Proteome of the human induced pluripotent stem cell line 585A1 [1-257 of 3609]

Human induced pluripotent stem cells are reprogrammed somatic cells that can self-renew and give rise to all three germ layers. Whole-cell lysates of the line 585A1 were analysed by single-shot LC-MS/MS on a two-metre monolithic silica C18 column, without prefractionation. Proteins were quantified by counting the spectra matched to them.

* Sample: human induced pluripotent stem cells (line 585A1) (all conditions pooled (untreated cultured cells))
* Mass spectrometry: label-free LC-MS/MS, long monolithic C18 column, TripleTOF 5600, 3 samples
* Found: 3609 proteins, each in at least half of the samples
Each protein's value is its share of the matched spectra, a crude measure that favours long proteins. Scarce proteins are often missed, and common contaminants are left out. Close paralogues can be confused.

DNA-dependent protein kinase catalytic subunit (PRKDC) [P78527]: 8600 ppm; Actin, cytoplasmic 1 (ACTB) [P60709]: 8000 ppm; Heat shock protein HSP 90-beta (HSP90AB1) [P08238]: 5900 ppm; Filamin-A (FLNA) [P21333]: 5200 ppm; 60 kDa heat shock protein, mitochondrial (HSPD1) [P10809]: 4700 ppm; Tubulin beta chain (TUBB) [P07437]: 4300 ppm; Spectrin alpha chain, non-erythrocytic 1 (SPTAN1) [Q13813]: 4100 ppm; Clathrin heavy chain 1 (CLTC) [Q00610]: 4000 ppm; Leucine-rich PPR motif-containing protein, mitochondrial (LRPPRC) [P42704]: 4000 ppm; Myosin-10 (MYH10) [P35580]: 3600 ppm; U5 small nuclear ribonucleoprotein 200 kDa helicase (SNRNP200) [O75643]: 3400 ppm; ATP-dependent RNA helicase A (DHX9) [Q08211]: 3300 ppm; Pre-mRNA-processing-splicing factor 8 (PRPF8) [Q6P2Q9]: 3300 ppm; Alpha-enolase (ENO1) [P06733]: 3200 ppm; Cytoplasmic dynein 1 heavy chain 1 (DYNC1H1) [Q14204]: 3200 ppm; Spectrin beta chain, non-erythrocytic 1 (SPTBN1) [Q01082]: 3200 ppm; Protein disulfide-isomerase A3 (PDIA3) [P30101]: 3200 ppm; Endoplasmin (HSP90B1) [P14625]: 3100 ppm; Elongation factor 2 (EEF2) [P13639]: 3000 ppm; Tubulin alpha-1B chain (TUBA1B) [P68363]: 2900 ppm; Heterogeneous nuclear ribonucleoproteins A2/B1 (HNRNPA2B1) [P22626]: 2900 ppm; Fatty acid synthase (FASN) [P49327]: 2900 ppm; Neutral alpha-glucosidase AB (GANAB) [Q14697]: 2800 ppm; Histone H4 (H4C1) [P62805]: 2800 ppm; ATP synthase F(1) complex subunit alpha, mitochondrial (ATP5F1A) [P25705]: 2800 ppm; Endoplasmic reticulum chaperone BiP (HSPA5) [P11021]: 2700 ppm; X-ray repair cross-complementing protein 5 (XRCC5) [P13010]: 2700 ppm; Nucleolin (NCL) [P19338]: 2700 ppm; Heterogeneous nuclear ribonucleoprotein K (HNRNPK) [P61978]: 2700 ppm.
X-ray repair cross-complementing protein 6 (XRCC6) [P12956]: 2700 ppm; ATP synthase F(1) complex subunit beta, mitochondrial (ATP5F1B) [P06576]: 2500 ppm; Poly [ADP-ribose] polymerase 1 (PARP1) [P09874]: 2500 ppm; Calreticulin (CALR) [P27797]: 2500 ppm; Heat shock cognate 71 kDa protein (HSPA8) [P11142]: 2500 ppm; DNA (cytosine-5)-methyltransferase 3B (DNMT3B) [Q9UBC3]: 2500 ppm; Heterogeneous nuclear ribonucleoprotein A1 (HNRNPA1) [P09651]: 2400 ppm; Protein disulfide-isomerase A6 (PDIA6) [Q15084]: 2400 ppm; Histone H3.1 (H3C1) [P68431]: 2300 ppm; Filamin-B (FLNB) [O75369]: 2300 ppm; Stress-70 protein, mitochondrial (HSPA9) [P38646]: 2300 ppm; Myosin-9 (MYH9) [P35579]: 2300 ppm; Serpin H1 (SERPINH1) [P50454]: 2300 ppm; Heterogeneous nuclear ribonucleoprotein M (HNRNPM) [P52272]: 2300 ppm; Heterogeneous nuclear ribonucleoprotein U (HNRNPU) [Q00839]: 2300 ppm; Heat shock protein HSP 90-alpha (HSP90AA1) [P07900]: 2200 ppm; Polypyrimidine tract-binding protein 1 (PTBP1) [P26599]: 2200 ppm; Midasin (MDN1) [Q9NU22]: 2200 ppm; Transitional endoplasmic reticulum ATPase (VCP) [P55072]: 2200 ppm; Interleukin enhancer-binding factor 3 (ILF3) [Q12906]: 2200 ppm; Lamin-B1 (LMNB1) [P20700]: 2100 ppm; Alpha-aminoadipic semialdehyde synthase, mitochondrial (AASS) [Q9UDR5]: 2100 ppm; DNA topoisomerase 2-alpha (TOP2A) [P11388]: 2100 ppm; Serine/arginine-rich splicing factor 1 (SRSF1) [Q07955]: 2100 ppm; Heterogeneous nuclear ribonucleoprotein Q (SYNCRIP) [O60506]: 2100 ppm; Glyceraldehyde-3-phosphate dehydrogenase (GAPDH) [P04406]: 2000 ppm; Histone H2B type 1-J (H2BC11) [P06899]: 2000 ppm; Elongation factor 1-alpha 1 (EEF1A1) [P68104]: 2000 ppm; Pyruvate kinase PKM (PKM) [P14618]: 2000 ppm.
L-lactate dehydrogenase B chain (LDHB) [P07195]: 2000 ppm; Interleukin enhancer-binding factor 2 (ILF2) [Q12905]: 2000 ppm; Matrin-3 (MATR3) [P43243]: 2000 ppm; Serine hydroxymethyltransferase, mitochondrial (SHMT2) [P34897]: 1900 ppm; Keratin, type II cytoskeletal 8 (KRT8) [P05787]: 1900 ppm; Malate dehydrogenase, mitochondrial (MDH2) [P40926]: 1900 ppm; E3 SUMO-protein ligase RanBP2 (RANBP2) [P49792]: 1900 ppm; Nucleoprotein TPR (TPR) [P12270]: 1800 ppm; General transcription factor II-I (GTF2I) [P78347]: 1800 ppm; 14-3-3 protein epsilon (YWHAE) [P62258]: 1800 ppm; Splicing factor 3B subunit 1 (SF3B1) [O75533]: 1800 ppm; Probable ATP-dependent RNA helicase DDX17 (DDX17) [Q92841]: 1800 ppm; Nuclear mitotic apparatus protein 1 (NUMA1) [Q14980]: 1800 ppm; Nucleolar RNA helicase 2 (DDX21) [Q9NR30]: 1700 ppm; LINE-1 type transposase domain-containing protein 1 (L1TD1) [Q5T7N2]: 1700 ppm; Stalled ribosome sensor GCN1 (GCN1) [Q92616]: 1700 ppm; Transcription intermediary factor 1-beta (TRIM28) [Q13263]: 1700 ppm; Protein disulfide-isomerase A4 (PDIA4) [P13667]: 1600 ppm; Dolichyl-diphosphooligosaccharide--protein glycosyltransferase subunit 1 (RPN1) [P04843]: 1600 ppm; Protein RRP5 homolog (PDCD11) [Q14690]: 1600 ppm; Plectin (PLEC) [Q15149]: 1600 ppm; Histone H2AX (H2AX) [P16104]: 1600 ppm; 116 kDa U5 small nuclear ribonucleoprotein component (EFTUD2) [Q15029]: 1600 ppm; HEAT repeat-containing protein 1 (HEATR1) [Q9H583]: 1600 ppm; Nucleophosmin (NPM1) [P06748]: 1600 ppm; Heterogeneous nuclear ribonucleoproteins C1/C2 (HNRNPC) [P07910]: 1600 ppm; Protein disulfide-isomerase (P4HB) [P07237]: 1600 ppm; Staphylococcal nuclease domain-containing protein 1 (SND1) [Q7KZF4]: 1500 ppm; Heterogeneous nuclear ribonucleoprotein H (HNRNPH1) [P31943]: 1500 ppm.
Splicing factor, proline- and glutamine-rich (SFPQ) [P23246]: 1500 ppm; Ezrin (EZR) [P15311]: 1500 ppm; Hypoxia up-regulated protein 1 (HYOU1) [Q9Y4L1]: 1500 ppm; Peptidyl-prolyl cis-trans isomerase A (PPIA) [P62937]: 1500 ppm; Prohibitin 1 (PHB1) [P35232]: 1500 ppm; Myb-binding protein 1A (MYBBP1A) [Q9BQG0]: 1500 ppm; Nuclear autoantigenic sperm protein (NASP) [P49321]: 1500 ppm; Ubiquitin-like modifier-activating enzyme 1 (UBA1) [P22314]: 1500 ppm; Transketolase (TKT) [P29401]: 1500 ppm; Splicing factor 3B subunit 3 (SF3B3) [Q15393]: 1500 ppm; Alpha-actinin-4 (ACTN4) [O43707]: 1400 ppm; Large ribosomal subunit protein uL4 (RPL4) [P36578]: 1400 ppm; Nuclear pore complex protein Nup205 (NUP205) [Q92621]: 1400 ppm; Small ribosomal subunit protein RACK1 (RACK1) [P63244]: 1400 ppm; Fructose-bisphosphate aldolase A (ALDOA) [P04075]: 1400 ppm; Probable ATP-dependent RNA helicase DDX5 (DDX5) [P17844]: 1400 ppm; Catenin alpha-1 (CTNNA1) [P35221]: 1400 ppm; UDP-glucose:glycoprotein glucosyltransferase 1 (UGGT1) [Q9NYU2]: 1400 ppm; Cullin-associated NEDD8-dissociated protein 1 (CAND1) [Q86VP6]: 1400 ppm; Non-selective voltage-gated ion channel VDAC1 (VDAC1) [P21796]: 1400 ppm; Dolichyl-diphosphooligosaccharide--protein glycosyltransferase subunit 2 (RPN2) [P04844]: 1400 ppm; Hexokinase-1 (HK1) [P19367]: 1400 ppm; Heterogeneous nuclear ribonucleoprotein L (HNRNPL) [P14866]: 1300 ppm; PC4 and SFRS1-interacting protein (PSIP1) [O75475]: 1300 ppm; Vinculin (VCL) [P18206]: 1300 ppm; T-complex protein 1 subunit eta (CCT7) [Q99832]: 1300 ppm; Importin subunit beta-1 (KPNB1) [Q14974]: 1300 ppm; T-complex protein 1 subunit alpha (TCP1) [P17987]: 1300 ppm; T-complex protein 1 subunit theta (CCT8) [P50990]: 1300 ppm.
UTP--glucose-1-phosphate uridylyltransferase (UGP2) [Q16851]: 1300 ppm; RNA cytidine acetyltransferase (NAT10) [Q9H0A0]: 1300 ppm; Chromodomain-helicase-DNA-binding protein 4 (CHD4) [Q14839]: 1300 ppm; FACT complex subunit SPT16 (SUPT16H) [Q9Y5B9]: 1300 ppm; Heterogeneous nuclear ribonucleoprotein A3 (HNRNPA3) [P51991]: 1300 ppm; Keratin, type I cytoskeletal 18 (KRT18) [P05783]: 1300 ppm; Dihydropyrimidinase-related protein 3 (DPYSL3) [Q14195]: 1300 ppm; Spliceosome RNA helicase DDX39B (DDX39B) [Q13838]: 1300 ppm; Annexin A5 (ANXA5) [P08758]: 1300 ppm; Isoleucine--tRNA ligase, cytoplasmic (IARS1) [P41252]: 1300 ppm; Calnexin (CANX) [P27824]: 1300 ppm; SWI/SNF-related matrix-associated actin-dependent regulator of chromatin subfamily A member 5 (SMARCA5) [O60264]: 1300 ppm; ATP-dependent RNA helicase DDX3X (DDX3X) [O00571]: 1300 ppm; Elongation factor Tu, mitochondrial (TUFM) [P49411]: 1300 ppm; Bifunctional purine biosynthesis protein ATIC (ATIC) [P31939]: 1200 ppm; Heat shock 70 kDa protein 4 (HSPA4) [P34932]: 1200 ppm; FACT complex subunit SSRP1 (SSRP1) [Q08945]: 1200 ppm; Nuclear pore complex protein Nup155 (NUP155) [O75694]: 1200 ppm; T-complex protein 1 subunit beta (CCT2) [P78371]: 1200 ppm; Large ribosomal subunit protein eL6 (RPL6) [Q02878]: 1200 ppm; Phosphoglycerate kinase 1 (PGK1) [P00558]: 1200 ppm; Sodium/potassium-transporting ATPase subunit alpha-1 (ATP1A1) [P05023]: 1200 ppm; DNA replication licensing factor MCM3 (MCM3) [P25205]: 1200 ppm; Protein SET (SET) [Q01105]: 1200 ppm; Eukaryotic initiation factor 4A-I (EIF4A1) [P60842]: 1200 ppm; Peroxisomal multifunctional enzyme type 2 (HSD17B4) [P51659]: 1200 ppm; Small ribosomal subunit protein eS4, X isoform (RPS4X) [P62701]: 1200 ppm; Dihydropyrimidinase-related protein 2 (DPYSL2) [Q16555]: 1200 ppm; Nucleolar protein 56 (NOP56) [O00567]: 1200 ppm.
DNA replication licensing factor MCM2 (MCM2) [P49736]: 1200 ppm; Prohibitin-2 (PHB2) [Q99623]: 1200 ppm; 14-3-3 protein zeta/delta (YWHAZ) [P63104]: 1200 ppm; Bifunctional glutamate/proline--tRNA ligase (EPRS1) [P07814]: 1200 ppm; Importin subunit alpha-1 (KPNA2) [P52292]: 1200 ppm; DNA topoisomerase 2-beta (TOP2B) [Q02880]: 1200 ppm; Heterogeneous nuclear ribonucleoprotein D0 (HNRNPD) [Q14103]: 1200 ppm; Small ribosomal subunit protein uS3 (RPS3) [P23396]: 1200 ppm; D-3-phosphoglycerate dehydrogenase (PHGDH) [O43175]: 1200 ppm; Serine/threonine-protein phosphatase PP1-alpha catalytic subunit (PPP1CA) [P62136]: 1200 ppm; T-complex protein 1 subunit gamma (CCT3) [P49368]: 1200 ppm; Triosephosphate isomerase (TPI1) [P60174]: 1200 ppm; DNA replication licensing factor MCM4 (MCM4) [P33991]: 1100 ppm; Rab GDP dissociation inhibitor beta (GDI2) [P50395]: 1100 ppm; Large ribosomal subunit protein uL10 (RPLP0) [P05388]: 1100 ppm; Annexin A2 (ANXA2) [P07355]: 1100 ppm; Bifunctional phosphoribosylaminoimidazole carboxylase/phosphoribosylaminoimidazole succinocarboxamide synthetase (PAICS) [P22234]: 1100 ppm; Small ribosomal subunit protein eS7 (RPS7) [P62081]: 1100 ppm; Heterogeneous nuclear ribonucleoprotein U-like protein 2 (HNRNPUL2) [Q1KMD3]: 1100 ppm; ATP-dependent RNA helicase DDX18 (DDX18) [Q9NVP1]: 1100 ppm; Insulin-like growth factor 2 mRNA-binding protein 3 (IGF2BP3) [O00425]: 1100 ppm; DNA replication licensing factor MCM6 (MCM6) [Q14566]: 1100 ppm; Double-stranded RNA-specific adenosine deaminase (ADAR) [P55265]: 1100 ppm; Heterogeneous nuclear ribonucleoprotein R (HNRNPR) [O43390]: 1100 ppm; CCAAT/enhancer-binding protein zeta (CEBPZ) [Q03701]: 1100 ppm; ATP-dependent RNA helicase DHX15 (DHX15) [O43143]: 1100 ppm; Electrogenic aspartate/glutamate antiporter SLC25A13, mitochondrial (SLC25A13) [Q9UJS0]: 1100 ppm; BOS complex subunit NOMO1 (NOMO1) [Q15155]: 1100 ppm; DNA damage-binding protein 1 (DDB1) [Q16531]: 1100 ppm.
Peroxiredoxin-1 (PRDX1) [Q06830]: 1100 ppm; Small ribosomal subunit protein uS2 (RPSA) [P08865]: 1100 ppm; ADP/ATP translocase 3 (SLC25A6) [P12236]: 1100 ppm; Exportin-2 (CSE1L) [P55060]: 1000 ppm; T-complex protein 1 subunit zeta (CCT6A) [P40227]: 1000 ppm; Leucine--tRNA ligase, cytoplasmic (LARS1) [Q9P2J5]: 1000 ppm; Large ribosomal subunit protein eL8 (RPL7A) [P62424]: 1000 ppm; Tight junction protein 1 (TJP1) [Q07157]: 1000 ppm; Protein RCC2 (RCC2) [Q9P258]: 1000 ppm; Endoplasmic reticulum resident protein 29 (ERP29) [P30040]: 1000 ppm; Exportin-1 (XPO1) [O14980]: 1000 ppm; T-complex protein 1 subunit epsilon (CCT5) [P48643]: 1000 ppm; Aspartate aminotransferase, mitochondrial (GOT2) [P00505]: 1000 ppm; Elongation factor 1-gamma (EEF1G) [P26641]: 1000 ppm; Proliferation marker protein Ki-67 (MKI67) [P46013]: 1000 ppm; Microtubule-actin cross-linking factor 1, isoforms 1/2/3/4/5 (MACF1) [Q9UPN3]: 1000 ppm; Complement component 1 Q subcomponent-binding protein, mitochondrial (C1QBP) [Q07021]: 1000 ppm; Non-selective voltage-gated ion channel VDAC2 (VDAC2) [P45880]: 1000 ppm; MICOS complex subunit MIC60 (IMMT) [Q16891]: 990 ppm; C-1-tetrahydrofolate synthase, cytoplasmic (MTHFD1) [P11586]: 990 ppm; DNA replication licensing factor MCM7 (MCM7) [P33993]: 990 ppm; Alanine--tRNA ligase, cytoplasmic (AARS1) [P49588]: 980 ppm; Sarcoplasmic/endoplasmic reticulum calcium ATPase 2 (ATP2A2) [P16615]: 980 ppm; Annexin A6 (ANXA6) [P08133]: 980 ppm; T-complex protein 1 subunit delta (CCT4) [P50991]: 980 ppm; Splicing factor 3A subunit 1 (SF3A1) [Q15459]: 980 ppm; Structural maintenance of chromosomes protein 3 (SMC3) [Q9UQE7]: 970 ppm; Dipeptidyl peptidase 1 (CTSC) [P53634]: 970 ppm; DNA mismatch repair protein Msh6 (MSH6) [P52701]: 970 ppm.
ATP-dependent RNA helicase DDX1 (DDX1) [Q92499]: 970 ppm; Heat shock protein 75 kDa, mitochondrial (TRAP1) [Q12931]: 960 ppm; Nuclear pore complex protein Nup93 (NUP93) [Q8N1F7]: 960 ppm; DNA mismatch repair protein Msh2 (MSH2) [P43246]: 950 ppm; Aconitate hydratase, mitochondrial (ACO2) [Q99798]: 950 ppm; E3 ubiquitin-protein ligase UBR4 (UBR4) [Q5T4S7]: 950 ppm; Cofilin-1 (CFL1) [P23528]: 940 ppm; Nucleolar protein 58 (NOP58) [Q9Y2X3]: 940 ppm; Extended synaptotagmin-1 (ESYT1) [Q9BSJ8]: 930 ppm; Keratin, type I cytoskeletal 19 (KRT19) [P08727]: 930 ppm; Lupus La protein (SSB) [P05455]: 930 ppm; Nuclear pore complex protein Nup133 (NUP133) [Q8WUM0]: 920 ppm; Tropomyosin alpha-1 chain (TPM1) [P09493]: 920 ppm; Profilin-1 (PFN1) [P07737]: 920 ppm; Threonine--tRNA ligase 1, cytoplasmic (TARS1) [P26639]: 920 ppm; Pre-mRNA-processing factor 19 (PRPF19) [Q9UMS4]: 920 ppm; Adenylate kinase 2, mitochondrial (AK2) [P54819]: 920 ppm; DNA repair nuclease/redox regulator APEX1 (APEX1) [P27695]: 920 ppm; Lon protease homolog, mitochondrial (LONP1) [P36776]: 920 ppm; E3 ubiquitin-protein ligase TRIM71 (TRIM71) [Q2Q1W2]: 920 ppm; SWI/SNF complex subunit SMARCC1 (SMARCC1) [Q92922]: 910 ppm; Small ribosomal subunit protein uS5 (RPS2) [P15880]: 910 ppm; Serine/threonine-protein phosphatase 2A 65 kDa regulatory subunit A alpha isoform (PPP2R1A) [P30153]: 910 ppm; Non-POU domain-containing octamer-binding protein (NONO) [Q15233]: 900 ppm; Multifunctional protein CAD (CAD) [P27708]: 900 ppm; Ribosomal L1 domain-containing protein 1 (RSL1D1) [O76021]: 890 ppm; Lamin-B2 (LMNB2) [Q03252]: 890 ppm; Insulin-like growth factor 2 mRNA-binding protein 1 (IGF2BP1) [Q9NZI8]: 890 ppm; Importin-5 (IPO5) [O00410]: 880 ppm.
Telomere-associated protein RIF1 (RIF1) [Q5UIP0]: 880 ppm; Eukaryotic translation initiation factor 3 subunit A (EIF3A) [Q14152]: 880 ppm; Delta-1-pyrroline-5-carboxylate synthase (ALDH18A1) [P54886]: 880 ppm; Small subunit processome component 20 homolog (UTP20) [O75691]: 880 ppm; Histone H2A.Z (H2AZ1) [P0C0S5]: 880 ppm; Heat shock 70 kDa protein 1A (HSPA1A) [P0DMV8]: 860 ppm; Poly(rC)-binding protein 1 (PCBP1) [Q15365]: 860 ppm; RNA-binding motif protein, X chromosome (RBMX) [P38159]: 850 ppm; Large ribosomal subunit protein uL30 (RPL7) [P18124]: 850 ppm; L-lactate dehydrogenase A chain (LDHA) [P00338]: 850 ppm; Eukaryotic initiation factor 4A-III (EIF4A3) [P38919]: 840 ppm; Far upstream element-binding protein 2 (KHSRP) [Q92945]: 840 ppm; Cathepsin D (CTSD) [P07339]: 830 ppm; Lactadherin (MFGE8) [Q08431]: 830 ppm; 6-phosphogluconate dehydrogenase, decarboxylating (PGD) [P52209]: 830 ppm; Trifunctional enzyme subunit alpha, mitochondrial (HADHA) [P40939]: 830 ppm; Polyadenylate-binding protein 1 (PABPC1) [P11940]: 820 ppm; Heterogeneous nuclear ribonucleoprotein F (HNRNPF) [P52597]: 820 ppm; Small ribosomal subunit protein uS4 (RPS9) [P46781]: 820 ppm; Ras GTPase-activating-like protein IQGAP1 (IQGAP1) [P46940]: 820 ppm; Cell cycle and apoptosis regulator protein 2 (CCAR2) [Q8N163]: 820 ppm; Cytochrome b-c1 complex subunit 1, mitochondrial (UQCRC1) [P31930]: 820 ppm; Coatomer subunit alpha (COPA) [P53621]: 820 ppm; SWI/SNF-related matrix-associated actin-dependent regulator of chromatin subfamily A member 4 (SMARCA4) [P51532]: 810 ppm; Golgi apparatus protein 1 (GLG1) [Q92896]: 810 ppm.

The de novo DNA methyltransferase DNMT3B, which is characteristic of pluripotent stem cells, ranks among the most abundant proteins. The complete DNA-dependent protein kinase is prominent: the catalytic subunit PRKDC and its Ku partners XRCC5 and XRCC6. Spectral counts favour long proteins, which helps very large proteins such as PRKDC, midasin and cytoplasmic dynein heavy chain reach the top. Values are each protein's share of all matched spectra, not absolute amounts.